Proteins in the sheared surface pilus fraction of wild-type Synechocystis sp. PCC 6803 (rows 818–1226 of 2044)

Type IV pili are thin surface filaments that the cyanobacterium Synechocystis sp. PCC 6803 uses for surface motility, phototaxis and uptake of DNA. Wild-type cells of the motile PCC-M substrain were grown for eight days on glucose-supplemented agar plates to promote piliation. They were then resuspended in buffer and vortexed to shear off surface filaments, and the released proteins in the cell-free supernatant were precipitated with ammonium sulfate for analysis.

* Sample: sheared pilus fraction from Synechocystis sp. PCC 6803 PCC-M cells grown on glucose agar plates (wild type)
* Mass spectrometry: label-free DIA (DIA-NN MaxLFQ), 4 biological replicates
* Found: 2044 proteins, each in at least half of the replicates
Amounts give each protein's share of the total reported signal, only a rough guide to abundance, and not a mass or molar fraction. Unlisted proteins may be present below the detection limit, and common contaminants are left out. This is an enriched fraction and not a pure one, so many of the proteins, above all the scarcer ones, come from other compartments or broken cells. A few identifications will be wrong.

rank	id	protein	abundance (ppm)	detected in
818	sll0691	Sll0691 protein	84	4/4
819	sll0921	NarL subfamily	84	4/4
820	sll0933	Sll0933 protein	84	4/4
821	slr1216		84	4/4
822	sll0524	Sll0524 protein	84	4/4
823	slr0172		83	4/4
824	slr0601	Slr0601 protein	83	4/4
825	slr2089		83	4/4
826	sll1223		83	4/4
827	nhaS3	High-affinity Na(+)/H(+) antiporter NhaS3	82	4/4
828	slr0162		82	4/4
829	rne	Ribonuclease E	82	4/4
830	slr0909	Slr0909 protein	82	4/4
831	grpE	Protein GrpE	82	4/4
832	sll5050	Sll5050 protein	82	4/4
833	phaC	Poly(3-hydroxyalkanoate) polymerase subunit PhaC	82	4/4
834	glmU	Bifunctional protein GlmU	82	4/4
835	sll0837	Sll0837 protein	82	4/4
836	slr1087	Slr1087 protein	81	4/4
837	rpmC	Large ribosomal subunit protein uL29	81	4/4
838	anmK	Anhydro-N-acetylmuramic acid kinase	80	4/4
839	sll1927	ABC transporter	80	4/4
840	slr0990	Slr0990 protein	80	4/4
841	sll1695		80	4/4
842	psbL	Photosystem II reaction center protein L	80	4/4
843	lysA	Diaminopimelate decarboxylase	80	4/4
844	feoB	Fe(2+) transporter FeoB	80	4/4
845	slr1434		79	4/4
846	sll1305	Sll1305 protein	79	4/4
847	sll1773	Putative quercetin 2,3-dioxygenase sll1773	79	4/4
848	slr1968	Slr1968 protein	78	4/4
849	slr1113	ABC transporter	78	4/4
850	sll1182		78	4/4
851	slr0739		78	4/4
852	slr0364	Slr0364 protein	78	4/4
853	surE	5'-nucleotidase SurE	77	4/4
854	purM	Phosphoribosylformylglycinamidine cyclo-ligase	77	4/4
855	slr0891		77	4/4
856	slr1939	Slr1939 protein	77	4/4
857	slr2072		77	4/4
858	sll0867	Sll0867 protein	76	4/4
859	nadK1	NAD kinase 1	76	4/4
860	sll0272	Sll0272 protein	76	4/4
861	slr0782	L-amino acid dehydrogenase	76	4/4
862	slr1161	Slr1161 protein	76	4/4
863	sigC	Probable RNA polymerase sigma-C factor	76	4/4
864	slr2124	Short-chain alcohol dehydrogenase family	76	4/4
865	slr0583	Slr0583 protein	76	4/4
866	pfkA1	ATP-dependent 6-phosphofructokinase 1	76	4/4
867	sll0147	Sll0147 protein	76	4/4
868	slr1379		75	4/4
869	slr1768	Slr1768 protein	75	4/4
870	sll0606	Sll0606 protein	75	4/4
871	chr1_141269		75	4/4
872	slr1512	Slr1512 protein	75	4/4
873	sll1384	Sll1384 protein	75	4/4
874	dnaG	DNA primase	75	3/4
875	slr7060	Slr7060 protein	75	4/4
876	sll0854	Sll0854 protein	74	4/4
877	sll1049	Sll1049 protein	74	4/4
878	sll0456	Sll0456 protein	74	4/4
879	chr1_182812		74	4/4
880	aroE	Shikimate dehydrogenase (NADP(+))	74	4/4
881	dxs	1-deoxy-D-xylulose-5-phosphate synthase	74	4/4
882	sll7066	CRISPR type III-associated protein domain-containing protein	73	4/4
883	sll0737	Sll0737 protein	73	4/4
884	slr0435		73	4/4
885	sll1552	Sll1552 protein	73	4/4
886	slr1301	Slr1301 protein	73	4/4
887	slr1923	Slr1923 protein	73	4/4
888	MgdE	Monoglucosyldiacylglycerol epimerase	73	4/4
889	slr1393	histidine kinase	73	4/4
890	slr0537	Uncharacterized sugar kinase slr0537	73	4/4
891	slr1416		72	4/4
892	sll0886	Sll0886 protein	72	4/4
893	rbfA	Ribosome-binding factor A	72	4/4
894	ccmL	Carboxysome shell vertex protein CcmL	72	4/4
895	slr0689	Slr0689 protein	72	4/4
896	slr2082		72	3/4
897	clpB1	Chaperone protein ClpB 1	72	4/4
898	slr1541	Slr1541 protein	72	4/4
899	ssl0467	Ssl0467 protein	72	4/4
900	rre1	Response regulator Rre1	71	4/4
901	sll1571	Sll1571 protein	71	4/4
902	sll0923		71	4/4
903	txlA	Thiol:disulfide interchange protein TxlA homolog	71	4/4
904	slr0751	TPR repeat-containing protein slr0751	71	4/4
905	sll1625		71	4/4
906	lpxD	UDP-3-O-acylglucosamine N-acyltransferase	71	4/4
907	slr1881		71	4/4
908	slr1338	Slr1338 protein	70	4/4
909	smpB	SsrA-binding protein	70	4/4
910	ndhN	NAD(P)H-quinone oxidoreductase subunit N	70	4/4
911	lpxA	Acyl-[acyl-carrier-protein]--UDP-N-acetylglucosamine O-acyltransferase	70	4/4
912	slr1616	Slr1616 protein	70	4/4
913	slr1259	Slr1259 protein	70	4/4
914	sll1528	Sll1528 protein	69	4/4
915	hemH	Ferrochelatase	69	4/4
916	slr1102	Slr1102 protein	69	4/4
917	sll0209	Long-chain acyl-[acyl-carrier-protein] reductase	69	4/4
918	sll0499	Sll0499 protein	68	4/4
919	hisG	ATP phosphoribosyltransferase	68	4/4
920	slr0484	histidine kinase	68	4/4
921	slr1484	Slr1484 protein	68	4/4
922	nusB	Transcription antitermination protein NusB	68	4/4
923	ribH	6,7-dimethyl-8-ribityllumazine synthase	68	4/4
924	speA1	Biosynthetic arginine decarboxylase 1	68	4/4
925	sll1239	Sll1239 protein	68	4/4
926	sll1456	Sll1456 protein	68	4/4
927	accD	Acetyl-coenzyme A carboxylase carboxyl transferase subunit beta	67	4/4
928	slr0907	Slr0907 protein	67	4/4
929	sll1118	UPF0145 protein sll118	67	4/4
930	slr1116	Slr1116 protein	67	4/4
931	slr0387		67	4/4
932	plsY	Glycerol-3-phosphate acyltransferase	67	4/4
933	upp	Uracil phosphoribosyltransferase	66	4/4
934	sll6055	Sll6055 protein	66	4/4
935	purQ	Phosphoribosylformylglycinamidine synthase subunit PurQ	66	4/4
936	slr1053	Slr1053 protein	66	4/4
937	slr5087	Slr5087 protein	66	4/4
938	slr1076	Slr1076 protein	66	4/4
939	sll0413	Sll0413 protein	66	4/4
940	sll1913	Sll1913 protein	66	4/4
941	sll1680	peptide-methionine (R)-S-oxide reductase	66	4/4
942	sll0167	Sll0167 protein	66	4/4
943	sll1620	Sll1620 protein	65	4/4
944	slr1900	Slr1900 protein	65	4/4
945	sll1664	Sll1664 protein	65	4/4
946	slr0251	ABC transporter	65	4/4
947	slr1946	Slr1946 protein	65	4/4
948	slr1042	CheY subfamily	65	4/4
949	slr1519		64	4/4
950	ndhM	NAD(P)H-quinone oxidoreductase subunit M	64	4/4
951	slr1926	Slr1926 protein	64	4/4
952	slr0197	phospholipase D	64	4/4
953	mfd	Transcription-repair-coupling factor	63	4/4
954	slr1272	Slr1272 protein	63	4/4
955	sll1775	Sll1775 protein	63	4/4
956	hisA	1-(5-phosphoribosyl)-5-[(5-phosphoribosylamino)methylideneamino] imidazole-4-carboxamide isomerase	63	4/4
957	chr1_305074		63	4/4
958	slr0250	Slr0250 protein	63	4/4
959	slr0079		63	4/4
960	slr1600	Slr1600 protein	63	4/4
961	sll0043	histidine kinase	62	4/4
962	sll0188	Sll0188 protein	62	4/4
963	sll0244		62	4/4
964	sll0163	Uncharacterized WD repeat-containing protein sll0163	62	4/4
965	sll1291	PatA subfamily	62	4/4
966	spkB	Serine/threonine-protein kinase B	62	4/4
967	sll1367	Sll1367 protein	62	4/4
968	raf1	RuBisCO accumulation factor 1	61	4/4
969	nhaS1	Low-affinity Na(+)/H(+) antiporter NhaS1	61	4/4
970	slr1764	Uncharacterized protein slr1764	61	4/4
971	sll1242	Uncharacterized methyltransferase sll1242	61	4/4
972	ssr1114	Ssr1114 protein	61	4/4
973	slr0298		61	4/4
974	ssl0352	Ssl0352 protein	61	4/4
975	sll0414	Sll0414 protein	61	4/4
976	sll2002	Sll2002 protein	61	4/4
977	bioU	(S)-8-amino-7-oxononanoate synthase BioU	61	4/4
978	chr1_66366		60	4/4
979	ziaA	Zinc-transporting ATPase	60	4/4
980	ndhB	NAD(P)H-quinone oxidoreductase subunit 2	60	4/4
981	slr1368		60	4/4
982	sll1546		60	4/4
983	sll0207		60	4/4
984	sll1878	ABC transporter	60	4/4
985	slr0637	Slr0637 protein	60	4/4
986	uppS	Isoprenyl transferase	60	4/4
987	sll7062	CRISPR system ring nuclease SSO1393-like domain-containing protein	60	4/4
988	ndhD1	NAD(P)H-quinone oxidoreductase chain 4-1	59	4/4
989	cysE	Serine acetyltransferase	59	4/4
990	sll1334	histidine kinase	59	4/4
991	sll0422	Isoaspartyl peptidase/L-asparaginase	59	4/4
992	sll0760		59	4/4
993	ftsH1	ATP-dependent zinc metalloprotease FtsH 1	59	4/4
994	sll1276	ABC transporter	59	4/4
995	slr0076	Iron-sulfur cluster assembly SufBD family protein slr0076	59	4/4
996	slr1562	Probable glutaredoxin slr1562	59	4/4
997	sll1466	Sll1466 protein	59	4/4
998	slr1608	Uncharacterized protein slr1608	59	4/4
999	sll0169	Sll0169 protein	59	4/4
1000	murF	UDP-N-acetylmuramoyl-tripeptide--D-alanyl-D-alanine ligase	59	4/4
1001	adhA	Aldehyde reductase AdhA	59	4/4
1002	slr1612	Slr1612 protein	59	4/4
1003	sll1771	Sll1771 protein	58	4/4
1004	sll0936	Uncharacterized protein sll0936	58	4/4
1005	ssr3402	Uncharacterized protein ssr3402	58	4/4
1006	murD	UDP-N-acetylmuramoylalanine--D-glutamate ligase	58	4/4
1007	tyrS	Tyrosine--tRNA ligase	58	4/4
1008	ycf3	Photosystem I assembly protein Ycf3	58	4/4
1009	sll0558	Ycf53-like protein	58	4/4
1010	sll1709		58	4/4
1011	sll0783	Sll0783 protein	58	4/4
1012	slr1865	Slr1865 protein	58	4/4
1013	sll1039	Sll1039 protein	57	4/4
1014	petJ	Cytochrome c6	57	4/4
1015	slr0625	Slr0625 protein	57	4/4
1016	slr1658	Slr1658 protein	57	4/4
1017	chr1_59995		57	4/4
1018	sll0418	2-methyl-6-phytyl-1,4-hydroquinone methyltransferase	57	4/4
1019	cyp120	Putative cytochrome P450 120	57	4/4
1020	slr0201		57	4/4
1021	sll1739	Sll1739 protein	56	4/4
1022	ggpS	Glucosylglycerol-phosphate synthase	56	4/4
1023	metG	Methionine--tRNA ligase	56	4/4
1024	chr1_162383		56	4/4
1025	slr2084	Slr2084 protein	56	4/4
1026	sll1217	Sll1217 protein	56	4/4
1027	sll0086	Putative arsenical pump-driving ATPase	56	4/4
1028	sll5128	Uncharacterized protein	56	4/4
1029	slr0476	Slr0476 protein	56	4/4
1030	htrA	Putative serine protease HtrA	55	4/4
1031	sll0034	Sll0034 protein	55	4/4
1032	sll0033	prolycopene isomerase	55	4/4
1033	slr1055		55	4/4
1034	sll1699	Extracellular solute-binding protein	55	4/4
1035	lepA	Elongation factor 4	55	4/4
1036	cysS	Cysteine--tRNA ligase	55	4/4
1037	slr0480		55	4/4
1038	sll1252	Sll1252 protein	54	4/4
1039	sll1979	Sll1979 protein	54	4/4
1040	slr1041	PatA subfamily	54	4/4
1041	sll7089	CRISPR-associated RAMP Cmr3	54	4/4
1042	sll1885	Sll1885 protein	54	4/4
1043	slr0681	Slr0681 protein	54	4/4
1044	rnz	Ribonuclease Z	54	4/4
1045	slr1724	Slr1724 protein	54	4/4
1046	crhR	RNA helicase CrhR	54	4/4
1047	slr2048	Slr2048 protein	53	4/4
1048	sll0873	Carboxyaminopropylagmatine decarboxylase	53	4/4
1049	chr1_56396		53	4/4
1050	cpcE	Phycocyanobilin lyase subunit alpha	53	4/4
1051	sll1673	histidine kinase	52	4/4
1052	sll0243	Sll0243 protein	52	4/4
1053	slr0016	Slr0016 protein	52	4/4
1054	slr0260		52	4/4
1055	sll1462		52	4/4
1056	sll0912	ABC transporter	52	4/4
1057	slr0493		52	4/4
1058	ssl0242	Ssl0242 protein	52	4/4
1059	sll0482	Sll0482 protein	52	4/4
1060	sll0995	Sll0995 protein	52	4/4
1061	slr0753	Uncharacterized transporter slr0753	51	4/4
1062	pbsA1	Heme oxygenase 1	51	4/4
1063	cph2	Phytochrome-like protein cph2	51	4/4
1064	sll0094	histidine kinase	51	4/4
1065	slr0930	Slr0930 protein	51	4/4
1066	sll0068	Sll0068 protein	51	4/4
1067	slr5127	Uncharacterized protein	51	4/4
1068	slr1098	Slr1098 protein	51	4/4
1069	sll0044	Sll0044 protein	51	4/4
1070	slr1571	Slr1571 protein	51	4/4
1071	slr1362	Slr1362 protein	51	4/4
1072	slr1276	Slr1276 protein	51	4/4
1073	slr1034	Thylakoid-associated single-stranded DNA-binding protein slr1034	51	4/4
1074	slr0208	peptidylprolyl isomerase	50	4/4
1075	sll0016		50	4/4
1076	slr1929	Slr1929 protein	50	4/4
1077	slr0535	Serine proteinase	50	4/4
1078	slr0666	Slr0666 protein	50	4/4
1079	slr0502		50	4/4
1080	gpx1	Hydroperoxy fatty acid reductase gpx1	50	4/4
1081	slr0237		50	4/4
1082	slr1897		50	4/4
1083	chr1_114270		49	4/4
1084	slr1100	Slr1100 protein	49	4/4
1085	ispF	2-C-methyl-D-erythritol 2,4-cyclodiphosphate synthase	49	4/4
1086	ssr0693	Ssr0693 protein	49	4/4
1087	slr0145	Slr0145 protein	49	4/4
1088	accA	Acetyl-coenzyme A carboxylase carboxyl transferase subunit alpha	49	4/4
1089	sll1036	Sll1036 protein	49	4/4
1090	slr1880	Slr1880 protein	49	4/4
1091	sll1734	Sll1734 protein	49	4/4
1092	sll0136		49	4/4
1093	slr1207	Slr1207 protein	49	4/4
1094	sll0174	Sll0174 protein	49	4/4
1095	slr0110	Slr0110 protein	49	4/4
1096	cmpA	Bicarbonate-binding protein CmpA	49	4/4
1097	sll1127		49	4/4
1098	sll0487	Sll0487 protein	49	4/4
1099	thiE	Thiamine-phosphate synthase	49	4/4
1100	slr1919	Uncharacterized protein slr1919	49	4/4
1101	pta	Phosphate acetyltransferase	48	4/4
1102	apt	Adenine phosphoribosyltransferase	48	4/4
1103	slr0809		48	4/4
1104	sfsA	Sugar fermentation stimulation protein homolog	48	4/4
1105	trpC	Indole-3-glycerol phosphate synthase	48	4/4
1106	rpmI	Large ribosomal subunit protein bL35	48	4/4
1107	slr0667	Slr0667 protein	48	4/4
1108	slr1773	Slr1773 protein	48	4/4
1109	sll0023	Sll0023 protein	47	4/4
1110	phrA	Deoxyribodipyrimidine photo-lyase	47	4/4
1111	ispH	4-hydroxy-3-methylbut-2-enyl diphosphate reductase	47	4/4
1112	purK	N5-carboxyaminoimidazole ribonucleotide synthase	47	4/4
1113	cugP	UTP--glucose-1-phosphate uridylyltransferase	47	4/4
1114	slr0635	Slr0635 protein	47	4/4
1115	slr1101	Universal stress protein Slr1101	47	4/4
1116	pacS	Probable copper-transporting ATPase PacS	47	4/4
1117	slr1556		47	4/4
1118	slr0729	Thylakoid-associated protein slr0729	47	4/4
1119	sll1475	histidine kinase	47	4/4
1120	sll1888	Circadian input-output histidine kinase CikA	46	4/4
1121	slr2060	Slr2060 protein	46	4/4
1122	slr0851		46	4/4
1123	slr1063	Slr1063 protein	46	4/4
1124	sll1636		46	4/4
1125	slr0983		46	4/4
1126	slr0806	Slr0806 protein	46	4/4
1127	ddl	D-alanine--D-alanine ligase	46	4/4
1128	purT	Formate-dependent phosphoribosylglycinamide formyltransferase	46	4/4
1129	slr1710		46	4/4
1130	sll1273	Sll1273 protein	46	4/4
1131	slr1505	Slr1505 protein	46	4/4
1132	cph1	Phytochrome-like protein Cph1	45	4/4
1133	gcvT	Aminomethyltransferase	45	4/4
1134	clpP2	ATP-dependent Clp protease proteolytic subunit 2	45	4/4
1135	sll1938	Sll1938 protein	45	4/4
1136	sll0685	Sll0685 protein	45	4/4
1137	sll0286	Uncharacterized N-acetyltransferase ycf52-like	45	4/4
1138	slr0678	Putative biopolymer transport protein ExbD	45	4/4
1139	suhB	Inositol-1-monophosphatase	45	4/4
1140	slr7012	Slr7012 protein	45	4/4
1141	slr1067		45	4/4
1142	trmFO	Methylenetetrahydrofolate--tRNA-(uracil-5-)-methyltransferase TrmFO	45	4/4
1143	slr0923	Probable small ribosomal subunit protein cS23	44	4/4
1144	slr1299	UDP-glucose 6-dehydrogenase	44	4/4
1145	sll0260	UPF0053 protein sll0260	44	4/4
1146	sasA	Adaptive-response sensory kinase SasA	44	4/4
1147	slr0440	Slr0440 protein	44	4/4
1148	slr1603	Slr1603 protein	44	4/4
1149	dspA	Drug sensory protein A	44	4/4
1150	sll1880	UPF0047 protein sll1880	44	4/4
1151	slr2141	Methylenetetrahydrofolate reductase	44	4/4
1152	sll1477	Sll1477 protein	44	4/4
1153	nhaS5	Na(+)/H(+) antiporter NhaS5	44	4/4
1154	slr5051	Phosphomannomutase	44	4/4
1155	slr0664	Slr0664 protein	44	4/4
1156	slr1271		44	4/4
1157	def	Peptide deformylase	44	4/4
1158	sll1555	histidine kinase	44	4/4
1159	sll1735	Uncharacterized protein sll1735	44	4/4
1160	sll0157	Sll0157 protein	44	4/4
1161	slr1444	Slr1444 protein	43	4/4
1162	sll1371	Catabolite gene activator protein	43	4/4
1163	slr0723	Slr0723 protein	43	4/4
1164	sll0471	Sll0471 protein	43	4/4
1165	hemJ	Protoporphyrinogen IX oxidase	43	4/4
1166	msrA1	Peptide methionine sulfoxide reductase MsrA 1	43	4/4
1167	slr0646		43	4/4
1168	sll0497	Sll0497 protein	43	4/4
1169	sll0100	Probable hydrolase sll0100	43	4/4
1170	slr1610	Slr1610 protein	43	4/4
1171	sll1618	Sll1618 protein	43	4/4
1172	pfkA2	ATP-dependent 6-phosphofructokinase 2	43	4/4
1173	sll1366	Helicase of the snf2/rad54 family	43	4/4
1174	sll0575		43	4/4
1175	ndhO	NAD(P)H-quinone oxidoreductase subunit O	43	4/4
1176	ssl1972	UPF0367 protein ssl1972	42	4/4
1177	slr0338	Slr0338 protein	42	4/4
1178	folB	Probable dihydroneopterin aldolase	42	4/4
1179	sll1224		42	3/4
1180	rpoZ	DNA-directed RNA polymerase subunit omega	42	4/4
1181	slr1579	Slr1579 protein	42	4/4
1182	narB	Nitrate reductase	42	4/4
1183	slr1618	Slr1618 protein	42	4/4
1184	slr1064		42	4/4
1185	sll1967	Uncharacterized RNA methyltransferase sll1967	41	4/4
1186	sll1663	Sll1663 protein	41	4/4
1187	slr0093	DnAJ-like protein slr0093	41	4/4
1188	slr0626	Slr0626 protein	41	4/4
1189	slr1648	Slr1648 protein	41	4/4
1190	ccmK3	Carboxysome shell protein CcmK3	41	4/4
1191	sll1770	Uncharacterized protein sll1770	41	4/4
1192	cpcS1	Chromophore lyase CpcS/CpeS 1	41	4/4
1193	ssl3044	Hydrogenase component	41	4/4
1194	chr1_211568		41	4/4
1195	chr1_73143		41	4/4
1196	ndhF	NAD(P)H-quinone oxidoreductase chain 5	41	4/4
1197	slr7094	Slr7094 protein	41	4/4
1198	sll1381	Sll1381 protein	41	4/4
1199	slr1248		41	4/4
1200	sll0601	Deaminated glutathione amidase	41	4/4
1201	slr0477		40	4/4
1202	sll0507		40	4/4
1203	slr0591	Ribonucleoside-diphosphate reductase subunit beta	40	4/4
1204	slr0408	Slr0408 protein	40	4/4
1205	stpA	Glucosylglycerol-phosphate phosphatase	40	4/4
1206	slr0686	Slr0686 protein	40	4/4
1207	slr0056		40	4/4
1208	hisB	Imidazoleglycerol-phosphate dehydratase	40	4/4
1209	sll1457		40	4/4
1210	slr1378	Slr1378 protein	40	4/4
1211	uvrB	UvrABC system protein B	40	4/4
1212	pdxJ	Pyridoxine 5'-phosphate synthase	40	4/4
1213	ftrC	Ferredoxin-thioredoxin reductase, catalytic chain	40	4/4
1214	ackA	Acetate kinase	40	4/4
1215	slr1928	Slr1928 protein	39	4/4
1216	slr1572	Slr1572 protein	39	4/4
1217	chlD	Magnesium-chelatase subunit ChlD	39	4/4
1218	slr1686	Slr1686 protein	39	4/4
1219	sll1925	Sll1925 protein	39	4/4
1220	adk2	Adenylate kinase 2	39	4/4
1221	pyrC	Dihydroorotase	39	4/4
1222	sll0895		39	4/4
1223	chr1_7665		39	4/4
1224	glpK	Glycerol kinase	39	4/4
1225	sll1258	Sll1258 protein	39	4/4
1226	hypB	Hydrogenase maturation factor HypB	39	4/4